Title: Putative sulfatase (BT_1853) in Bacteroides thetaiotaomicron

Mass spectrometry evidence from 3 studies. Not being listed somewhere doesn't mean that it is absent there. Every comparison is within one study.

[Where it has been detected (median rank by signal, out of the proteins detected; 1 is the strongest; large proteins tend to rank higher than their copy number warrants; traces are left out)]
- cultured cells (Bacteroides thetaiotaomicron with Agathobacter rectalis) — no. 1200 of 2000 (1 study)
- cultured cells — no. 1300 of 2100 (2 studies)

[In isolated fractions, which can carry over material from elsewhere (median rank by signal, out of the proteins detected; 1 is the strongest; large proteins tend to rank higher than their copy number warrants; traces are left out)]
- cultured cells, membranes — no. 520 of 3200 (1 study)